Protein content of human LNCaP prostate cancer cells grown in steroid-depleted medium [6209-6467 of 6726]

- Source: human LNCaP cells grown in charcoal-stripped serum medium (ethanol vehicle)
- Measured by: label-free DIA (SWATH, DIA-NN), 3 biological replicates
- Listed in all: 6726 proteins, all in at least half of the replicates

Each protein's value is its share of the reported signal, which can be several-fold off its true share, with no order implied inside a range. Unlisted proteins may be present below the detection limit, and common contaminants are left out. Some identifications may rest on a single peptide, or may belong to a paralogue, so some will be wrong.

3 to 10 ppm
- ABHD17B, Alpha/beta hydrolase domain-containing protein 17B [Q5VST6]
- ABITRAM, Protein Abitram [Q9NX38]
- ABL1, Tyrosine-protein kinase ABL1 [P00519]
- ACBD6, Acyl-CoA-binding domain-containing protein 6 [Q9BR61]
- ACSL4, Long-chain-fatty-acid--CoA ligase 4 [O60488]
- ADNP2, Activity-dependent neuroprotector homeobox protein 2 [Q6IQ32]
- ADSS1, Adenylosuccinate synthetase isozyme 1 [Q8N142]
- ALDH1A3, Retinaldehyde dehydrogenase 3 [P47895]
- ALOX15, Polyunsaturated fatty acid lipoxygenase ALOX15 [P16050]
- ANKRD16, Ankyrin repeat domain-containing protein 16 [Q6P6B7]
- ANO6, Anoctamin-6 [Q4KMQ2]
- AP1S3, AP-1 complex subunit sigma-3 [Q96PC3]
- AP3M2, AP-3 complex subunit mu-2 [P53677]
- AP4S1, AP-4 complex subunit sigma-1 [Q9Y587]
- APBA2, Amyloid-beta A4 precursor protein-binding family A member 2 [Q99767]
- APEX2, DNA-(apurinic or apyrimidinic site) endonuclease 2 [Q9UBZ4]
- APH1B, Gamma-secretase subunit APH-1B [Q8WW43]
- APOL3, Apolipoprotein L3 [O95236]
- ARHGAP44, Rho GTPase-activating protein 44 [Q17R89]
- ARNT, Aryl hydrocarbon receptor nuclear translocator [P27540]
- ARSD, Arylsulfatase D [P51689]
- ARV1, Protein ARV1 [Q9H2C2]
- ATF3, Cyclic AMP-dependent transcription factor ATF-3 [P18847]
- ATF6, Cyclic AMP-dependent transcription factor ATF-6 alpha [P18850]
- ATP11A, Phospholipid-transporting ATPase IH [P98196]
- AZI2, 5-azacytidine-induced protein 2 [Q9H6S1]
- B4GALT4, Beta-1,4-galactosyltransferase 4 [O60513]
- B4GALT7, Beta-1,4-galactosyltransferase 7 [Q9UBV7]
- BBS2, BBSome complex member BBS2 [Q9BXC9]
- BCL9, B-cell CLL/lymphoma 9 protein [O00512]
- BLTP3B, Bridge-like lipid transfer protein family member 3B [A0JNW5]
- BRMS1, Breast cancer metastasis-suppressor 1 [Q9HCU9]
- BSPRY, B box and SPRY domain-containing protein [Q5W0U4]
- BTN3A3, Butyrophilin subfamily 3 member A3 [O00478]
- C1orf21, Uncharacterized protein C1orf21 [Q9H246]
- C3orf38, Uncharacterized protein C3orf38 [Q5JPI3]
- CASD1, N-acetylneuraminate (7)9-O-acetyltransferase [Q96PB1]
- CASP4, Caspase-4 [P49662]
- CCNC, Cyclin-C [P24863]
- CCT6B, T-complex protein 1 subunit zeta-2 [Q92526]
- CD99, CD99 antigen [P14209]
- CDCA2, Cell division cycle-associated protein 2 [Q69YH5]
- CDK16, Cyclin-dependent kinase 16 [Q00536]
- CENPV, Centromere protein V [Q7Z7K6]
- CEP78, Centrosomal protein of 78 kDa [Q5JTW2]
- CFAP36, Cilia- and flagella-associated protein 36 [Q96G28]
- CHCHD7, Coiled-coil-helix-coiled-coil-helix domain-containing protein 7 [Q9BUK0]
- CLASRP, CLK4-associating serine/arginine rich protein [Q8N2M8]
- CMC4, Cx9C motif-containing protein 4 [P56277]
- COX6A1, Cytochrome c oxidase subunit 6A1, mitochondrial [P12074]
- CPQ, Carboxypeptidase Q [Q9Y646]
- CRACR2B, EF-hand calcium-binding domain-containing protein 4A [Q8N4Y2]
- CYB5R2, NADH-cytochrome b5 reductase 2 [Q6BCY4]
- DCAF10, DDB1- and CUL4-associated factor 10 [Q5QP82]
- DCUN1D3, DCN1-like protein 3 [Q8IWE4]
- DDR1, Epithelial discoidin domain-containing receptor 1 [Q08345]
- DENND1B/DENND1C, DENN domain-containing protein 1B [Q6P3S1]
- DGKQ, Diacylglycerol kinase theta [P52824]
- DIPK1B, Divergent protein kinase domain 1B [Q5VUD6]
- DIS3L, DIS3-like exonuclease 1 [Q8TF46]
- DNA2, DNA replication ATP-dependent helicase/nuclease DNA2 [P51530]
- DNAAF2, Protein kintoun [Q9NVR5]
- DNM1, Dynamin-1 [Q05193]
- DTNBP1, Dysbindin [Q96EV8]
- DUS2, tRNA-dihydrouridine(20) synthase [NAD(P)+]-like [Q9NX74]
- DVL1/DVL1P1, Segment polarity protein dishevelled homolog DVL-1 [O14640]
- EAF1, ELL-associated factor 1 [Q96JC9]
- EBAG9, Receptor-binding cancer antigen expressed on SiSo cells [O00559]
- ELFN2, Protein phosphatase 1 regulatory subunit 29 [Q5R3F8]
- ENPP4, Bis(5'-adenosyl)-triphosphatase ENPP4 [Q9Y6X5]
- EOLA1/EOLA2, Protein EOLA1 [Q8TE69]
- ERO1B, ERO1-like protein beta [Q86YB8]
- FAAP100, Fanconi anemia core complex-associated protein 100 [Q0VG06]
- FAM185A, Protein FAM185A [Q8N0U4]
- FAM219B, Protein FAM219B [Q5XKK7]
- FBRS, Probable fibrosin-1 [Q9HAH7]
- FBXL20, F-box/LRR-repeat protein 20 [Q96IG2]
- FBXO30, F-box only protein 30 [Q8TB52]
- FCHO2, F-BAR domain only protein 2 [Q0JRZ9]
- FKBP7, Peptidyl-prolyl cis-trans isomerase FKBP7 [Q9Y680]
- FOXP1, Forkhead box protein P1 [Q9H334]
- FRA10AC1, Protein FRA10AC1 [Q70Z53]
- FUT8, Alpha-(1,6)-fucosyltransferase [Q9BYC5]
- GBP1, Guanylate-binding protein 1 [P32455]
- GGNBP2, Gametogenetin-binding protein 2 [Q9H3C7]
- GGT7, Glutathione hydrolase 7 [Q9UJ14]
- GUCY1A1, Guanylate cyclase soluble subunit alpha-1 [Q02108]
- HAUS7, HAUS augmin-like complex subunit 7 [Q99871]
- HDAC8, Histone deacetylase 8 [Q9BY41]
- HEATR5A, HEAT repeat-containing protein 5A [Q86XA9]
- HELZ2, 3'-5' exoribonuclease HELZ2 [Q9BYK8]
- HEXIM2, Protein HEXIM2 [Q96MH2]
- HMGN4, High mobility group nucleosome-binding domain-containing protein 4 [O00479]
- HSP90B2P, Putative endoplasmin-like protein [Q58FF3]
- IDNK, Probable gluconokinase [Q5T6J7]
- INO80E, INO80 complex subunit E [Q8NBZ0]
- INPP4B, Inositol polyphosphate 4-phosphatase type II [O15327]
- INPP5F, Phosphatidylinositide phosphatase SAC2 [Q9Y2H2]
- INPP5K, Inositol polyphosphate 5-phosphatase K [Q9BT40]
- IP6K1, Inositol hexakisphosphate kinase 1 [Q92551]
- ISG20, Interferon-stimulated gene 20 kDa protein [Q96AZ6]
- ITPR1, Inositol 1,4,5-trisphosphate-gated calcium channel ITPR1 [Q14643]
- JMY, Junction-mediating and -regulatory protein [Q8N9B5]
- KAT6A, Histone acetyltransferase KAT6A [Q92794]
- KBTBD7, Kelch repeat and BTB domain-containing protein 7 [Q8WVZ9]
- KCTD21, BTB/POZ domain-containing protein KCTD21 [Q4G0X4]
- KCTD9, BTB/POZ domain-containing protein KCTD9 [Q7L273]
- KDM1B, Lysine-specific histone demethylase 2 [Q8NB78]
- KDM2B, Lysine-specific demethylase 2B [Q8NHM5]
- KHNYN, Protein KHNYN [O15037]
- KIAA0513, Uncharacterized protein KIAA0513 [O60268]
- KIF18A, Kinesin-like protein KIF18A [Q8NI77]
- KLHL26, Kelch-like protein 26 [Q53HC5]
- KMT2D, Histone-lysine N-methyltransferase 2D [O14686]
- KNL1, Outer kinetochore KNL1 complex subunit KNL1 [Q8NG31]
- KRIT1, Krev interaction trapped protein 1 [O00522]
- KYAT1, Kynurenine--oxoglutarate transaminase 1 [Q16773]
- LENG1, Leukocyte receptor cluster member 1 [Q96BZ8]
- LPCAT4, Lysophospholipid acyltransferase LPCAT4 [Q643R3]
- LRRC1, Leucine-rich repeat-containing protein 1 [Q9BTT6]
- LRRC9, Leucine-rich repeat-containing protein 9 [Q6ZRR7]
- LYSMD3, LysM and putative peptidoglycan-binding domain-containing protein 3 [Q7Z3D4]
- MAD2L1BP, MAD2L1-binding protein [Q15013]
- MAGEF1, Melanoma-associated antigen F1 [Q9HAY2]
- MASTL, Serine/threonine-protein kinase greatwall [Q96GX5]
- MCFD2, Multiple coagulation factor deficiency protein 2 [Q8NI22]
- MED13, Mediator of RNA polymerase II transcription subunit 13 [Q9UHV7]
- MEGF9, Multiple epidermal growth factor-like domains protein 9 [Q9H1U4]
- MEST, Mesoderm-specific transcript homolog protein [Q5EB52]
- MFSD10, Major facilitator superfamily domain-containing protein 10 [Q14728]
- MFSD6, Major facilitator superfamily domain-containing protein 6 [Q6ZSS7]
- MIB1, E3 ubiquitin-protein ligase MIB1 [Q86YT6]
- MON1B, Vacuolar fusion protein MON1 homolog B [Q7L1V2]
- MSL2, E3 ubiquitin-protein ligase MSL2 [Q9HCI7]
- MT-CO3, Cytochrome c oxidase subunit 3 [P00414]
- MTMR3, Phosphatidylinositol-3,5-bisphosphate 3-phosphatase MTMR3 [Q13615]
- MUL1, Mitochondrial ubiquitin ligase activator of NFKB 1 [Q969V5]
- NCOA7, Nuclear receptor coactivator 7 [Q8NI08]
- NDEL1, Nuclear distribution protein nudE-like 1 [Q9GZM8]
- NDFIP2, NEDD4 family-interacting protein 2 [Q9NV92]
- NDOR1, NADPH-dependent diflavin oxidoreductase 1 [Q9UHB4]
- NDST1, Bifunctional heparan sulfate N-deacetylase/N-sulfotransferase 1 [P52848]
- NIBAN1, Protein Niban 1 [Q9BZQ8]
- NKIRAS1, NF-kappa-B inhibitor-interacting Ras-like protein 1 [Q9NYS0]
- NOTCH2, Neurogenic locus notch homolog protein 2 [Q04721]
- NPRL2, GATOR1 complex protein NPRL2 [Q8WTW4]
- NRP1, Neuropilin-1 [O14786]
- NTAQ1, Protein N-terminal glutamine amidohydrolase [Q96HA8]
- NUDT15, Nucleotide triphosphate diphosphatase NUDT15 [Q9NV35]
- OSBPL3, Oxysterol-binding protein-related protein 3 [Q9H4L5]
- OTUD5, OTU domain-containing protein 5 [Q96G74]
- PBX2, Pre-B-cell leukemia transcription factor 2 [P40425]
- PCMTD1, Protein-L-isoaspartate O-methyltransferase domain-containing protein 1 [Q96MG8]
- PEX19, Peroxisomal biogenesis factor 19 [P40855]
- PHLDB3, Pleckstrin homology-like domain family B member 3 [Q6NSJ2]
- PIAS1, E3 SUMO-protein ligase PIAS1 [O75925]
- PIGH, Phosphatidylinositol N-acetylglucosaminyltransferase subunit H [Q14442]
- PIK3C2B, Phosphatidylinositol 4-phosphate 3-kinase C2 domain-containing subunit beta [O00750]
- PIK3R3, Phosphatidylinositol 3-kinase regulatory subunit gamma [Q92569]
- PKMYT1, Membrane-associated tyrosine- and threonine-specific cdc2-inhibitory kinase [Q99640]
- PLEKHA1, Pleckstrin homology domain-containing family A member 1 [Q9HB21]
- PLEKHH3, Pleckstrin homology domain-containing family H member 3 [Q7Z736]
- PODXL2, Podocalyxin-like protein 2 [Q9NZ53]
- POLE2, DNA polymerase epsilon subunit 2 [P56282]
- POLR2J/POLR2J2/POLR2J3, DNA-directed RNA polymerase II subunit RPB11-a [P52435]
- POMT2, Protein O-mannosyl-transferase 2 [Q9UKY4]
- PPM1H, Protein phosphatase 1H [Q9ULR3]
- PPM1L, Protein phosphatase 1L [Q5SGD2]
- PPP1R11, E3 ubiquitin-protein ligase PPP1R11 [O60927]
- PPP1R13B, Apoptosis-stimulating of p53 protein 1 [Q96KQ4]
- PRADC1, Protease-associated domain-containing protein 1 [Q9BSG0]
- PRAME, Melanoma antigen preferentially expressed in tumors [P78395]
- PRKCZ, Protein kinase C zeta type [Q05513]
- PRKD2, Serine/threonine-protein kinase D2 [Q9BZL6]
- PRR12, Proline-rich protein 12 [Q9ULL5]
- PSD3, PH and SEC7 domain-containing protein 3 [Q9NYI0]
- PTOV1, Prostate tumor-overexpressed gene 1 protein [Q86YD1]
- PTPN3, Tyrosine-protein phosphatase non-receptor type 3 [P26045]
- PTPRS, Receptor-type tyrosine-protein phosphatase S [Q13332]
- PUS7L, Pseudouridylate synthase PUS7L [Q9H0K6]
- RBSN, Rabenosyn-5 [Q9H1K0]
- RCE1, CAAX prenyl protease 2 [Q9Y256]
- RETREG2, Reticulophagy regulator 2 [Q8NC44]
- RGP1, RAB6A-GEF complex partner protein 2 [Q92546]
- RIC1, Guanine nucleotide exchange factor subunit RIC1 [Q4ADV7]
- RNASEH1, Ribonuclease H1 [O60930]
- RNF13, E3 ubiquitin-protein ligase RNF13 [O43567]
- RNF149, E3 ubiquitin-protein ligase RNF149 [Q8NC42]
- RNFT1, E3 ubiquitin-protein ligase RNFT1 [Q5M7Z0]
- RUFY2, RUN and FYVE domain-containing protein 2 [Q8WXA3]
- SAP30, Histone deacetylase complex subunit SAP30 [O75446]
- SCAF8, SR-related and CTD-associated factor 8 [Q9UPN6]
- SCAP, Sterol regulatory element-binding protein cleavage-activating protein [Q12770]
- SCMH1, Polycomb protein SCMH1 [Q96GD3]
- SELENOS, Selenoprotein S [Q9BQE4]
- SENP1, Sentrin-specific protease 1 [Q9P0U3]
- SENP7, Sentrin-specific protease 7 [Q9BQF6]
- SERGEF, Secretion-regulating guanine nucleotide exchange factor [Q9UGK8]
- SGK3, Serine/threonine-protein kinase Sgk3 [Q96BR1]
- SGMS1, Phosphatidylcholine:ceramide cholinephosphotransferase 1 [Q86VZ5]
- SHARPIN, Sharpin [Q9H0F6]
- SI, Sucrase-isomaltase, intestinal [P14410]
- SIPA1L1, Signal-induced proliferation-associated 1-like protein 1 [O43166]
- SKI, Ski oncogene [P12755]
- SLC17A5, Sialin [Q9NRA2]
- SLC35E2B, Solute carrier family 35 member E2B [P0CK96]
- SLC39A7, Zinc transporter SLC39A7 [Q92504]
- SLC41A1, Solute carrier family 41 member 1 [Q8IVJ1]
- SLC41A3, Solute carrier family 41 member 3 [Q96GZ6]
- SLC66A2, Solute carrier family 66 member 2 [Q8N2U9]
- SLC66A3, Solute carrier family 66 member 3 [Q8N755]
- SLC9A8, Sodium/hydrogen exchanger 8 [Q9Y2E8]
- SMAD1, Mothers against decapentaplegic homolog 1 [Q15797]
- SNX7, Sorting nexin-7 [Q9UNH6]
- SNX8, Sorting nexin-8 [Q9Y5X2]
- SPAG1, Sperm-associated antigen 1 [Q07617]
- SPDEF, SAM pointed domain-containing Ets transcription factor [O95238]
- SPG11, Spatacsin [Q96JI7]
- SREK1IP1, Protein SREK1IP1 [Q8N9Q2]
- ST3GAL4, CMP-N-acetylneuraminate-beta-galactosamide-alpha-2,3-sialyltransferase 4 [Q11206]
- ST7, Suppressor of tumorigenicity 7 protein [Q9NRC1]
- STARD5, StAR-related lipid transfer protein 5 [Q9NSY2]
- STK10, Serine/threonine-protein kinase 10 [O94804]
- STRADA, STE20-related kinase adapter protein alpha [Q7RTN6]
- SYT15B, Synaptotagmin-15B [X6R8R1]
- SYTL1, Synaptotagmin-like protein 1 [Q8IYJ3]
- TAF1, Transcription initiation factor TFIID subunit 1 [P21675]
- TANGO6, Transport and Golgi organization protein 6 homolog [Q9C0B7]
- TBC1D22B, TBC1 domain family member 22B [Q9NU19]
- TEDC1, Tubulin epsilon and delta complex protein 1 [Q86SX3]
- THAP12, 52 kDa repressor of the inhibitor of the protein kinase [O43422]
- THNSL2, Threonine synthase-like 2 [Q86YJ6]
- TJP3, Tight junction protein ZO-3 [O95049]
- TMCC1, Transmembrane and coiled-coil domains protein 1 [O94876]
- TMEM128, Transmembrane protein 128 [Q5BJH2]
- TMEM134, Transmembrane protein 134 [Q9H6X4]
- TMEM219, Insulin-like growth factor-binding protein 3 receptor [Q86XT9]
- TMEM54, Transmembrane protein 54 [Q969K7]
- TNFRSF10A, Tumor necrosis factor receptor superfamily member 10A [O00220]
- TNK2, Activated CDC42 kinase 1 [Q07912]
- TRIM14, Tripartite motif-containing protein 14 [Q14142]
- TRPM4, Transient receptor potential cation channel subfamily M member 4 [Q8TD43]
- TTC17, Tetratricopeptide repeat protein 17 [Q96AE7]
- TWNK, Twinkle mtDNA helicase [Q96RR1]
- USP32, Ubiquitin carboxyl-terminal hydrolase 32 [Q8NFA0]
- USP43, Ubiquitin carboxyl-terminal hydrolase 43 [Q70EL4]
- WDFY3, WD repeat and FYVE domain-containing protein 3 [Q8IZQ1]
- WDR19, WD repeat-containing protein 19 [Q8NEZ3]
- WDR76, WD repeat-containing protein 76 [Q9H967]
- ZBTB33, Transcriptional regulator Kaiso [Q86T24]
- ZDHHC12, Palmitoyltransferase ZDHHC12 [Q96GR4]
- ZDHHC21, Palmitoyltransferase ZDHHC21 [Q8IVQ6]
- ZNF362, Zinc finger protein 362 [Q5T0B9]
- ZNF385A, Zinc finger protein 385A [Q96PM9]
- ZNF446, Zinc finger protein 446 [Q9NWS9]
- ZNF625, Zinc finger protein 625 [Q96I27]
- ZNF652, Zinc finger protein 652 [Q9Y2D9]
- ZNF93, Zinc finger protein 93 [P35789]
- ZZZ3, ZZ-type zinc finger-containing protein 3 [Q8IYH5]